**Leaf metabolites of field-grown Guinea grass after 50 days of combined elevated CO2 and warming compared with ambient conditions**

Guinea grass (Panicum maximum) is a C4 forage grass. Field plots in Brazil received both free-air CO2 enrichment to 600 ppm and 2 °C canopy warming by infrared heaters, and were compared with plots under ambient air and temperature. Leaves were sampled after 50 days and profiled by GC-MS.

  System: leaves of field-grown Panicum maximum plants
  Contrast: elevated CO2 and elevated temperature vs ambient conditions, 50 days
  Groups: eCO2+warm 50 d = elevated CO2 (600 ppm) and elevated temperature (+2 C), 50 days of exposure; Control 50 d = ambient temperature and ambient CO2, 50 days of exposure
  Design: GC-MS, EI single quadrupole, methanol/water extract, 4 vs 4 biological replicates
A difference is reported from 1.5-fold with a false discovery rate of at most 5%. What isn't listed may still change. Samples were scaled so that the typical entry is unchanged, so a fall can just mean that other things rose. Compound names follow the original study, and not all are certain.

Of 141 compounds compared, 1 was higher and none lower in “eCO2+warm 50 d” than in “Control 50 d”.

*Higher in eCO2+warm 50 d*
compound	fold	replicates agreeing
Xylose	3.2x	4/4

Xylose, a pentose sugar that is a main building block of grass cell-wall hemicellulose, is higher under the combined treatment.